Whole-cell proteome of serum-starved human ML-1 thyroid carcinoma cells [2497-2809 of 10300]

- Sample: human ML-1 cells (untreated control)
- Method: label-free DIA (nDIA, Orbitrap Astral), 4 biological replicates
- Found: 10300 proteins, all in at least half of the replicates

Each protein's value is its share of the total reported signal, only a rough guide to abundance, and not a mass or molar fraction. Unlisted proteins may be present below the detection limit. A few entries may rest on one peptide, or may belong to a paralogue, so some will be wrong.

rank	gene_name	share (ppm)
2497	NHP2	56
2498	EML3	56
2499	UBE2C	56
2500	KDELR1	56
2501	TSPO	56
2502	POLR2A	56
2503	APOL2	56
2504	SMCHD1	56
2505	IWS1	56
2506	NIFK	56
2507	MON2	56
2508	EARS2	56
2509	CASP7	56
2510	SPPL2A	56
2511	NT5DC2	56
2512	PDCL3	56
2513	MAN2A1	56
2514	TIPRL	56
2515	METTL13	56
2516	SRA1	56
2517	MAVS	56
2518	CA2	56
2519	MFF	56
2520	DECR2	56
2521	MFN2	56
2522	RAB27A	55
2523	MRPL39	55
2524	FUCA1	55
2525	P3H4	55
2526	BCKDK	55
2527	PPCS	55
2528	LZIC	55
2529	DHFR2	55
2530	UBL4A	55
2531	AAMDC	55
2532	NOP16	55
2533	YME1L1	55
2534	PARP4	55
2535	VMA21	55
2536	GOPC	55
2537	MAPRE2	55
2538	NAA25	55
2539	AUH	55
2540	MAN2C1	55
2541	PPIL3	55
2542	TAGLN	55
2543	NDUFB4	55
2544	MIEN1	55
2545	GPC1	55
2546	PTBP3	55
2547	EXOSC7	55
2548	WDR18	55
2549	BCL10	55
2550	SULT1A1	55
2551	TRIP6	55
2552	MAP2K2	55
2553	TOR1AIP2	55
2554	CXADR	55
2555	SP140L	54
2556	ARFGAP2	54
2557	BST2	54
2558	QTRT1	54
2559	SPRYD4	54
2560	PLAA	54
2561	HTRA3	54
2562	ALDH5A1	54
2563	CHTOP	54
2564	TKFC	54
2565	IGF2R	54
2566	AUP1	54
2567	ZFR	54
2568	ATP2B1	54
2569	RAB11FIP1	54
2570	HECTD4	54
2571	STAG2	54
2572	GIPC1	54
2573	HEATR3	54
2574	PICALM	54
2575	IFIT5	54
2576	WDR4	54
2577	DCTN3	54
2578	BAX	54
2579	CD47	54
2580	VPS4A	54
2581	SLAIN2	54
2582	ATPAF1	54
2583	FTO	54
2584	MT-ND2	54
2585	RIC8A	54
2586	GIGYF2	54
2587	DOCK1	53
2588	SRXN1	53
2589	NUP35	53
2590	PAAF1	53
2591	PIH1D1	53
2592	ERC1	53
2593	GOLM2	53
2594	SCYL2	53
2595	MAP7D1	53
2596	LRP1	53
2597	WASL	53
2598	BCKDHA	53
2599	NUMB	53
2600	PNPLA8	53
2601	MRPL44	53
2602	RBX1	53
2603	PPP1R18	53
2604	MPG	53
2605	AQR	53
2606	MT-ND3	53
2607	UTP18	53
2608	CDK11B	53
2609	SLC44A1	53
2610	KLC4	53
2611	PTCD3	53
2612	FBXL18	53
2613	HTATSF1	53
2614	WFS1	53
2615	NCAPD2	53
2616	TMA7B	53
2617	SKIC8	53
2618	MRPL21	52
2619	SDF2L1	52
2620	MLYCD	52
2621	CCDC93	52
2622	SNX12	52
2623	METTL3	52
2624	PIGS	52
2625	MATK	52
2626	PLPBP	52
2627	NOP9	52
2628	STARD3NL	52
2629	NOL9	52
2630	RBMS2	52
2631	PAX8	52
2632	NCBP2	52
2633	EXOSC2	52
2634	PHF23	52
2635	NADK2	52
2636	HYPK	52
2637	LPCAT1	52
2638	RBM17	52
2639	FLOT1	52
2640	DDX54	52
2641	PI4K2A	52
2642	CLPB	52
2643	TRIP11	52
2644	NIT1	52
2645	CDH13	52
2646	PAF1	52
2647	EGFR	52
2648	TACO1	52
2649	NMD3	52
2650	CUL2	52
2651	CDK5RAP3	52
2652	PPP2R5D	52
2653	LEMD3	52
2654	ZNF638	52
2655	GPAA1	52
2656	GEMIN4	52
2657	INPP5F	52
2658	RAF1	51
2659	RAC2	51
2660	PAPOLA	51
2661	INTS11	51
2662	EXOSC4	51
2663	COMMD4	51
2664	SEC24B	51
2665	NECAP2	51
2666	FAM91A1	51
2667	RUFY1	51
2668	CKMT1A	51
2669	PIGT	51
2670	GNE	51
2671	CYP51A1	51
2672	MAP2	51
2673	AP1S1	51
2674	RABGGTB	51
2675	MVD	51
2676	LSM14A	51
2677	ALPP	51
2678	WBP2	51
2679	EXOSC6	51
2680	TFB2M	51
2681	SYNM	51
2682	SKIC2	51
2683	COG6	51
2684	UQCR10	51
2685	POLR1D	51
2686	CHAMP1	51
2687	ATG9A	51
2688	PRRC2A	51
2689	ZW10	51
2690	CEP170	51
2691	TM9SF1	51
2692	EXOC2	51
2693	MRPL9	51
2694	PODXL	51
2695	MICOS13	51
2696	DBT	51
2697	IMP4	51
2698	WNK1	50
2699	POLR2K	50
2700	FAM114A2	50
2701	NUDT4B	50
2702	IRGQ	50
2703	ALAD	50
2704	TK1	50
2705	CLIP2	50
2706	NDUFS6	50
2707	CARM1	50
2708	P3H2	50
2709	DNAJB6	50
2710	Mgu	50
2711	CDH2	50
2712	TSR1	50
2713	TRIP12	50
2714	TMEM201	50
2715	HBS1L	50
2716	MOCS2	50
2717	CNOT3	50
2718	UTP4	50
2719	CHMP1A	50
2720	LRATD2	50
2721	MRPS10	50
2722	PDCL	50
2723	NDUFAF4	50
2724	RBPMS	50
2725	SAP30BP	50
2726	SMARCE1	50
2727	SKIC3	50
2728	RCN3	50
2729	PSMB8	50
2730	DYNLT1	50
2731	HDAC6	50
2732	IGFBP7	50
2733	ROCK2	50
2734	ASCC2	49
2735	HS1BP3	49
2736	LSM1	49
2737	PAPSS2	49
2738	TBC1D23	49
2739	CHMP2A	49
2740	EFL1	49
2741	LAMC1	49
2742	RWDD4	49
2743	MRPL16	49
2744	TLE3	49
2745	TMEM123	49
2746	MCCC1	49
2747	UAP1L1	49
2748	HK2	49
2749	TMBIM6	49
2750	ARRB1	49
2751	ACAA2	49
2752	ITPRID2	49
2753	CBX1	49
2754	TRIR	49
2755	NCK1	49
2756	SLC2A3	49
2757	DHX36	49
2758	MAP1S	49
2759	RBM15	49
2760	DCTN4	49
2761	THYN1	49
2762	RPAP3	49
2763	GYG1	49
2764	EXOSC10	49
2765	ABCB7	49
2766	LSS	49
2767	LSG1	49
2768	PTPN12	49
2769	C5orf22	49
2770	TGOLN2	49
2771	COMMD2	49
2772	TRUB1	49
2773	UPF2	49
2774	NAPRT	49
2775	ANAPC7	49
2776	STRA6	49
2777	POLR2H	49
2778	TFPI2	49
2779	ITPR3	48
2780	KRAS	48
2781	TMEM70	48
2782	RNMT	48
2783	ATP5IF1	48
2784	DRAP1	48
2785	UBE2L6	48
2786	EPB41L2	48
2787	SGPL1	48
2788	STRIP1	48
2789	GCSH	48
2790	NKRF	48
2791	MYO9A	48
2792	TRIM21	48
2793	DCAF8	48
2794	GTF3C5	48
2795	RAP2A	48
2796	AGO1	48
2797	PITPNA	48
2798	POLD1	48
2799	TJP2	48
2800	PPM1B	48
2801	DYNC2H1	48
2802	ACADSB	48
2803	PPP4R1	48
2804	LSM7	48
2805	POLR2G	48
2806	DNMT1	48
2807	TSEN34	48
2808	STXBP1	48
2809	SNF8	48